## Saccharomyces cerevisiae Pre-mRNA-processing ATP-dependent RNA helicase PRP5 (PRP5)

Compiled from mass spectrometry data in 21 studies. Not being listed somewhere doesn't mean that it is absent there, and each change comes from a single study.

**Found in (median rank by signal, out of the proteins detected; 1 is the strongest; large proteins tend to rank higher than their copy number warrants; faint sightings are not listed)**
cultured cells — rank 1800 of 3900 (20 studies, middle half 1400 to 2000)

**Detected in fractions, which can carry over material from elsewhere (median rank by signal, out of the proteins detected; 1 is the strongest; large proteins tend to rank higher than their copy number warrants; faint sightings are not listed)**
cultured cells, mitochondria — rank 1000 of 4100 (1 study)

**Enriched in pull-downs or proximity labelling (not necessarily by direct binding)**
anti-FLAG pull-downs from Saccharomyces cerevisiae cells | Taf2-Flag pull-down vs untagged strain | quantified only in Taf2 wild type (n=3)